## Pseudomonas syringae PSPTO_1622 Glycine betaine-binding protein, putative

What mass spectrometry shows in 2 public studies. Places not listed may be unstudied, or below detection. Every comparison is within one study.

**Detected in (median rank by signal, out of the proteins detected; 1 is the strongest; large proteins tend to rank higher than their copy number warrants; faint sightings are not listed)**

• leaf (Arabidopsis thaliana with Pseudomonas syringae): #2700 of 5400 (1 study)

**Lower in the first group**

• evolved strains after long-term serial passaging vs ancestral strain [Pseudomonas syringae pv. tomato DC3000 cells grown in KB medium]: 2.8x (n=3)
• fleQ deletion vs wild type [Pseudomonas syringae pv. tomato DC3000 cells grown in KB medium]: 2.5x (n=4)